== Proteome changes in human HCT116 colorectal cancer cells after 40 µM berberine ==

HCT116 colorectal carcinoma cells were treated with 40 µM berberine or with DMSO vehicle for 48 hours. Berberine is an isoquinoline alkaloid from medicinal plants. It accumulates in mitochondria, is reported to inhibit respiratory complex I, and suppresses colon cancer cell growth. Whole-cell proteomes were measured by label-free LC-MS/MS.

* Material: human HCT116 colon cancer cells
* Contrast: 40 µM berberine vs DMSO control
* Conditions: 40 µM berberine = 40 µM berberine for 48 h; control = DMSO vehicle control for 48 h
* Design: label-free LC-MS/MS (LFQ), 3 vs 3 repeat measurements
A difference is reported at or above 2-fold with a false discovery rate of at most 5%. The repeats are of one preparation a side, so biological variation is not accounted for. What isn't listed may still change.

Of 3702 proteins tested, 43 were higher and 136 lower in “40 µM berberine” than in “control”.

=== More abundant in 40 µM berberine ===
CCDC90B (Coiled-coil domain-containing protein 90B, mitochondrial) [Q9GZT6]: 4.9x, 2/2 agree; EVPL (Envoplakin) [Q92817]: 3.9x, 3/3 agree; FOSL1 (Fos-related antigen 1) [P15407]: 3.3x, 3/3 agree; ACAA2 (3-ketoacyl-CoA thiolase, mitochondrial) [P42765]: 3.3x, 3/3 agree; RAD50 (DNA repair protein RAD50) [Q92878]: 3.2x, 3/3 agree; CDKN2AIP (CDKN2A-interacting protein) [Q9NXV6]: 3x, 2/2 agree; ZNF185 (Zinc finger protein 185) [O15231]: 2.9x, 3/3 agree; PPP1R9B (Neurabin-2) [Q96SB3]: 2.8x, 3/3 agree; SQSTM1 (Sequestosome-1) [Q13501]: 2.8x, 3/3 agree; PPL (Periplakin) [O60437]: 2.8x, 3/3 agree; WASHC2A (WASH complex subunit 2A) [Q641Q2]: 2.7x, 3/3 agree; KRT7 (Keratin, type II cytoskeletal 7) [P08729]: 2.6x, 3/3 agree; NUCKS1 (Nuclear ubiquitous casein and cyclin-dependent kinase substrate 1) [Q9H1E3]: 2.6x, 3/3 agree; TIMM8A (Mitochondrial import inner membrane translocase subunit Tim8 A) [O60220]: 2.5x, 3/3 agree; CHCHD2/CHCHD2P9 (Coiled-coil-helix-coiled-coil-helix domain-containing protein 2) [Q9Y6H1]: 2.5x, 3/3 agree; FAM83H (Protein FAM83H) [Q6ZRV2]: 2.4x, 3/3 agree; KRT8 (Keratin, type II cytoskeletal 8) [P05787]: 2.4x, 3/3 agree; MISP (Mitotic interactor and substrate of PLK1) [Q8IVT2]: 2.4x, 3/3 agree; TJP3 (Tight junction protein ZO-3) [O95049]: 2.4x, 3/3 agree; KRT18 (Keratin, type I cytoskeletal 18) [P05783]: 2.4x, 3/3 agree; ITPRID2 (Protein ITPRID2) [P28290]: 2.4x, 3/3 agree; KRT19 (Keratin, type I cytoskeletal 19) [P08727]: 2.3x, 3/3 agree; UQCC2 (Ubiquinol-cytochrome c reductase complex assembly factor 2) [Q9BRT2]: 2.3x, 3/3 agree; CCDC86 (Coiled-coil domain-containing protein 86) [Q9H6F5]: 2.3x, 3/3 agree; HMGA1 (High mobility group protein HMG-I/HMG-Y) [P17096]: 2.3x, 3/3 agree; STEEP1 (STING ER exit protein) [Q9H5V9]: 2.3x, 3/3 agree.
ARGLU1 (Arginine and glutamate-rich protein 1) [Q9NWB6]: 2.2x, 3/3 agree; MBD2 (Methyl-CpG-binding domain protein 2) [Q9UBB5]: 2.2x, 3/3 agree; LAD1 (Ladinin-1) [O00515]: 2.1x, 3/3 agree; ACOT13 (Acyl-coenzyme A thioesterase 13) [Q9NPJ3]: 2.1x, 3/3 agree; TIMM9 (Mitochondrial import inner membrane translocase subunit Tim9) [Q9Y5J7]: 2.1x, 3/3 agree; RTF1 (RNA polymerase-associated protein RTF1 homolog) [Q92541]: 2.1x, 3/3 agree; DNAJA3 (DnaJ homolog subfamily A member 3, mitochondrial) [Q96EY1]: 2.1x, 3/3 agree; LMNA (Prelamin-A/C) [P02545]: 2.1x, 3/3 agree; CHCHD4 (Mitochondrial intermembrane space import and assembly protein 40) [Q8N4Q1]: 2x, 3/3 agree; RAI14 (Ankycorbin) [Q9P0K7]: 2x, 3/3 agree; POLR1F (DNA-directed RNA polymerase I subunit RPA43) [Q3B726]: 2x, 3/3 agree.

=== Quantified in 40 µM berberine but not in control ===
AHNAK2 (Protein AHNAK2) [Q8IVF2]: 3/3 replicates; TIMP1 (Metalloproteinase inhibitor 1) [P01033]: 3/3 replicates; ISY1 (Pre-mRNA-splicing factor ISY1 homolog) [Q9ULR0]: 3/3 replicates; PABIR2 (PABIR family member 2) [Q7Z309]: 3/3 replicates; NDE1/NDEL1 (Nuclear distribution protein nudE homolog 1) [Q9NXR1]: 3/3 replicates; RBM5 (RNA-binding protein 5) [P52756]: 3/3 replicates.

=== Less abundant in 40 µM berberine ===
NCAPD2 (Condensin complex subunit 1) [Q15021]: 8.9x, 3/3 agree; KIF11 (Kinesin-like protein KIF11) [P52732]: 5.7x, 2/2 agree; MRPL38 (Large ribosomal subunit protein mL38) [Q96DV4]: 5.5x, 3/3 agree; PPP2R1B (Serine/threonine-protein phosphatase 2A 65 kDa regulatory subunit A beta isoform) [P30154]: 5.1x, 2/2 agree; GLS (Glutaminase kidney isoform, mitochondrial) [O94925]: 3.9x, 3/3 agree; MRPL11 (Large ribosomal subunit protein uL11m) [Q9Y3B7]: 3.9x, 3/3 agree; MRPL19 (Large ribosomal subunit protein bL19m) [P49406]: 3.7x, 3/3 agree; POLRMT (DNA-directed RNA polymerase, mitochondrial) [O00411]: 3.3x, 3/3 agree; TELO2 (Telomere length regulation protein TEL2 homolog) [Q9Y4R8]: 3.1x, 3/3 agree; MRPL16 (Large ribosomal subunit protein uL16m) [Q9NX20]: 3x, 3/3 agree; MRPS18B (Small ribosomal subunit protein mS40) [Q9Y676]: 2.9x, 3/3 agree; GLUL (Glutamine synthetase) [P15104]: 2.8x, 3/3 agree; ADD1 (Alpha-adducin) [P35611]: 2.8x, 3/3 agree; DAG1 (Dystroglycan 1) [Q14118]: 2.6x, 2/2 agree; INF2 (Inverted formin-2) [Q27J81]: 2.6x, 3/3 agree; MRPL13 (Large ribosomal subunit protein uL13m) [Q9BYD1]: 2.6x, 3/3 agree; PPP2R5E (Serine/threonine-protein phosphatase 2A 56 kDa regulatory subunit epsilon isoform) [Q16537]: 2.6x, 2/2 agree; FERMT2 (Fermitin family homolog 2) [Q96AC1]: 2.5x, 2/2 agree; MRPL30 (Large ribosomal subunit protein uL30m) [Q8TCC3]: 2.5x, 2/2 agree; DNAAF5 (Dynein axonemal assembly factor 5) [Q86Y56]: 2.5x, 3/3 agree; CYCS (Cytochrome c) [P99999]: 2.4x, 3/3 agree; MDN1 (Midasin) [Q9NU22]: 2.4x, 3/3 agree; APOBEC3B (DNA dC->dU-editing enzyme APOBEC-3B) [Q9UH17]: 2.4x, 3/3 agree; GDF15 (Growth/differentiation factor 15) [Q99988]: 2.4x, 3/3 agree; XPO4 (Exportin-4) [Q9C0E2]: 2.3x, 2/2 agree; CKS2 (Cyclin-dependent kinases regulatory subunit 2) [P33552]: 2.3x, 3/3 agree; MRPL14 (Large ribosomal subunit protein uL14m) [Q6P1L8]: 2.3x, 3/3 agree; TBRG4 (FAST kinase domain-containing protein 4) [Q969Z0]: 2.3x, 3/3 agree; MDK (Midkine) [P21741]: 2.3x, 3/3 agree; TYMS (Thymidylate synthase) [P04818]: 2.3x, 3/3 agree.
MRPL17 (Large ribosomal subunit protein bL17m) [Q9NRX2]: 2.3x, 3/3 agree; POLD1 (DNA polymerase delta catalytic subunit) [P28340]: 2.2x, 3/3 agree; FANCI (Fanconi anemia group I protein) [Q9NVI1]: 2.2x, 3/3 agree; IDI1 (Isopentenyl-diphosphate Delta-isomerase 1) [Q13907]: 2.2x, 3/3 agree; NT5DC2 (5'-nucleotidase domain-containing protein 2) [Q9H857]: 2.2x, 3/3 agree; CPD (Carboxypeptidase D) [O75976]: 2.2x, 3/3 agree; MAN1A1 (Mannosyl-oligosaccharide 1,2-alpha-mannosidase IA) [P33908]: 2.2x, 3/3 agree; DGKA (Diacylglycerol kinase alpha) [P23743]: 2.2x, 2/2 agree; CIP2A (Protein CIP2A) [Q8TCG1]: 2.2x, 2/2 agree; TUBA1B (Tubulin alpha-1B chain) [P68363]: 2.1x, 3/3 agree; MRPL55 (Large ribosomal subunit protein mL55) [Q7Z7F7]: 2.1x, 2/2 agree; BIRC6 (Dual E2 ubiquitin-conjugating enzyme/E3 ubiquitin-protein ligase BIRC6) [Q9NR09]: 2.1x, 3/3 agree; PTCD3 (Small ribosomal subunit protein mS39) [Q96EY7]: 2.1x, 3/3 agree; SCARB2 (Lysosome membrane protein 2) [Q14108]: 2.1x, 2/2 agree; TBCD (Tubulin-specific chaperone D) [Q9BTW9]: 2.1x, 3/3 agree; UBA5 (Ubiquitin-like modifier-activating enzyme 5) [Q9GZZ9]: 2.1x, 3/3 agree; TPP2 (Tripeptidyl-peptidase 2) [P29144]: 2.1x, 3/3 agree; KIF2C (Kinesin-like protein KIF2C) [Q99661]: 2.1x, 3/3 agree; SCD (Stearoyl-CoA desaturase) [O00767]: 2.1x, 2/2 agree; GPHN (Gephyrin) [Q9NQX3]: 2.1x, 3/3 agree; BLMH (Bleomycin hydrolase) [Q13867]: 2.1x, 3/3 agree; PSAT1 (Phosphoserine aminotransferase) [Q9Y617]: 2.1x, 3/3 agree; BRAT1 (Integrator complex assembly factor BRAT1) [Q6PJG6]: 2x, 3/3 agree; DAP3 (Small ribosomal subunit protein mS29) [P51398]: 2x, 3/3 agree.

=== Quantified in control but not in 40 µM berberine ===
DDX11L8/DDX12P/DDX11 (Putative ATP-dependent DNA helicase DDX11-like protein 8) [A8MPP1]: 3/3 replicates; MRPL37 (Large ribosomal subunit protein mL37) [Q9BZE1]: 3/3 replicates; VPS52 (Vacuolar protein sorting-associated protein 52 homolog) [Q8N1B4]: 3/3 replicates; LRRK1 (Leucine-rich repeat serine/threonine-protein kinase 1) [Q38SD2]: 3/3 replicates; MRPS30 (Large ribosomal subunit protein mL65) [Q9NP92]: 3/3 replicates; FRYL (Protein furry homolog-like) [O94915]: 3/3 replicates; MRPS21 (Small ribosomal subunit protein bS21m) [P82921]: 3/3 replicates; CD46 (Membrane cofactor protein) [P15529]: 3/3 replicates; PPP6R2 (Serine/threonine-protein phosphatase 6 regulatory subunit 2) [O75170]: 3/3 replicates; POLR2L (DNA-directed RNA polymerases I, II, and III subunit RPABC5) [P62875]: 3/3 replicates; AAMP (Angio-associated migratory cell protein) [Q13685]: 3/3 replicates; IPO8 (Importin-8) [O15397]: 3/3 replicates; USP47 (Ubiquitin carboxyl-terminal hydrolase 47) [Q96K76]: 3/3 replicates; GALNT1 (Polypeptide N-acetylgalactosaminyltransferase 1) [Q10472]: 3/3 replicates.
RER1 (Protein RER1) [O15258]: 3/3 replicates; GNE (Bifunctional UDP-N-acetylglucosamine 2-epimerase/N-acetylmannosamine kinase) [Q9Y223]: 3/3 replicates; DKK1 (Dickkopf-related protein 1) [O94907]: 3/3 replicates; GSK3A (Glycogen synthase kinase-3 alpha) [P49840]: 3/3 replicates; TRIM26 (Tripartite motif-containing protein 26) [Q12899]: 3/3 replicates; ERAL1 (GTPase Era, mitochondrial) [O75616]: 3/3 replicates; GPX8 (Probable glutathione peroxidase 8) [Q8TED1]: 3/3 replicates; AGPAT1 (1-acyl-sn-glycerol-3-phosphate acyltransferase alpha) [Q99943]: 3/3 replicates; CKS1B (Cyclin-dependent kinases regulatory subunit 1) [P61024]: 3/3 replicates; TACC3 (Transforming acidic coiled-coil-containing protein 3) [Q9Y6A5]: 3/3 replicates; USP48 (Ubiquitin carboxyl-terminal hydrolase 48) [Q86UV5]: 3/3 replicates; EARS2 (Nondiscriminating glutamyl-tRNA synthetase EARS2, mitochondrial) [Q5JPH6]: 3/3 replicates; NFXL1 (NF-X1-type zinc finger protein NFXL1) [Q6ZNB6]: 3/3 replicates; IREB2 (Iron-responsive element-binding protein 2) [P48200]: 3/3 replicates.
GLMN (Glomulin) [Q92990]: 3/3 replicates; CTH (Cystathionine gamma-lyase) [P32929]: 3/3 replicates; GPN3 (GPN-loop GTPase 3) [Q9UHW5]: 3/3 replicates; KIAA1143 (Uncharacterized protein KIAA1143) [Q96AT1]: 3/3 replicates; PIGS (GPI-anchor transamidase component PIGS) [Q96S52]: 3/3 replicates; ABCC2 (ATP-binding cassette sub-family C member 2) [Q92887]: 3/3 replicates; MRPL52 (Large ribosomal subunit protein mL52) [Q86TS9]: 3/3 replicates; ACAP2 (Arf-GAP with coiled-coil, ANK repeat and PH domain-containing protein 2) [Q15057]: 3/3 replicates; PTGR2 (Prostaglandin reductase 2) [Q8N8N7]: 3/3 replicates; COQ5 (2-methoxy-6-polyprenyl-1,4-benzoquinol methylase, mitochondrial) [Q5HYK3]: 3/3 replicates; GSTT2B/GSTT2 (Glutathione S-transferase theta-2B) [P0CG30]: 3/3 replicates; MT-ND2 (NADH-ubiquinone oxidoreductase chain 2) [P03891]: 3/3 replicates; MRPL32 (Large ribosomal subunit protein bL32m) [Q9BYC8]: 3/3 replicates; QTRT2 (Queuine tRNA-ribosyltransferase accessory subunit 2) [Q9H974]: 3/3 replicates.
HAUS3 (HAUS augmin-like complex subunit 3) [Q68CZ6]: 3/3 replicates; HRAS (GTPase HRas) [P01112]: 3/3 replicates; ADAM15 (Disintegrin and metalloproteinase domain-containing protein 15) [Q13444]: 3/3 replicates; CADM4 (Cell adhesion molecule 4) [Q8NFZ8]: 3/3 replicates; PLK1 (Serine/threonine-protein kinase PLK1) [P53350]: 3/3 replicates; REEP4 (Receptor expression-enhancing protein 4) [Q9H6H4]: 3/3 replicates; HEATR3 (HEAT repeat-containing protein 3) [Q7Z4Q2]: 3/3 replicates; SELENOO (Protein adenylyltransferase SelO, mitochondrial) [Q9BVL4]: 3/3 replicates; FOCAD (Focadhesin) [Q5VW36]: 3/3 replicates; AREG (Amphiregulin) [P15514]: 3/3 replicates; NUDT16L1 (Tudor-interacting repair regulator protein) [Q9BRJ7]: 3/3 replicates; DIAPH2 (Protein diaphanous homolog 2) [O60879]: 3/3 replicates; PISD (Phosphatidylserine decarboxylase proenzyme, mitochondrial) [Q9UG56]: 3/3 replicates; AP1G2 (AP-1 complex subunit gamma-like 2) [O75843]: 3/3 replicates.
TCAF1 (TRPM8 channel-associated factor 1) [Q9Y4C2]: 3/3 replicates; OSGEP (tRNA N6-adenosine threonylcarbamoyltransferase) [Q9NPF4]: 3/3 replicates; KANK2 (KN motif and ankyrin repeat domain-containing protein 2) [Q63ZY3]: 3/3 replicates; SHCBP1 (SHC SH2 domain-binding protein 1) [Q8NEM2]: 3/3 replicates; VANGL1 (Vang-like protein 1) [Q8TAA9]: 3/3 replicates; CHEK2 (Serine/threonine-protein kinase Chk2) [O96017]: 3/3 replicates; VPS51 (Vacuolar protein sorting-associated protein 51 homolog) [Q9UID3]: 3/3 replicates; WDR48 (WD repeat-containing protein 48) [Q8TAF3]: 3/3 replicates; NECAP1 (Adaptin ear-binding coat-associated protein 1) [Q8NC96]: 3/3 replicates; POLA2 (DNA polymerase alpha subunit B) [Q14181]: 3/3 replicates; KDM2A (Lysine-specific demethylase 2A) [Q9Y2K7]: 3/3 replicates; SERINC1 (Serine incorporator 1) [Q9NRX5]: 3/3 replicates; PIK3R4 (Phosphoinositide 3-kinase regulatory subunit 4) [Q99570]: 3/3 replicates; ATPAF1 (ATP synthase mitochondrial F1 complex assembly factor 1) [Q5TC12]: 3/3 replicates.
GOSR1 (Golgi SNAP receptor complex member 1) [O95249]: 3/3 replicates; COG8 (Conserved oligomeric Golgi complex subunit 8) [Q96MW5]: 3/3 replicates; PEX3 (Peroxisomal biogenesis factor 3) [P56589]: 3/3 replicates; VPS33B (Vacuolar protein sorting-associated protein 33B) [Q9H267]: 3/3 replicates; UBL7 (Ubiquitin-like protein 7) [Q96S82]: 3/3 replicates; ALG8 (Dolichyl pyrophosphate Glc1Man9GlcNAc2 alpha-1,3-glucosyltransferase) [Q9BVK2]: 3/3 replicates; MSI1 (RNA-binding protein Musashi homolog 1) [O43347]: 3/3 replicates; ENPP4 (Bis(5'-adenosyl)-triphosphatase ENPP4) [Q9Y6X5]: 3/3 replicates; UXT (Protein UXT) [Q9UBK9]: 3/3 replicates; EDRF1 (Erythroid differentiation-related factor 1) [Q3B7T1]: 3/3 replicates; PGM2L1 (Glucose 1,6-bisphosphate synthase) [Q6PCE3]: 3/3 replicates; DHTKD1 (2-oxoadipate dehydrogenase complex component E1) [Q96HY7]: 3/3 replicates.

Proliferation proteins fall (NCAPD2 8.9-fold, KIF11, CKS2), as do several mitochondrial ribosomal subunits. Keratins 8, 18 and 19, the plakins and the autophagy adaptor SQSTM1 rise, and TIMP1 was detected only in treated cells. This pattern fits growth arrest with a shift toward a more differentiated state. Each condition was one culture measured repeatedly.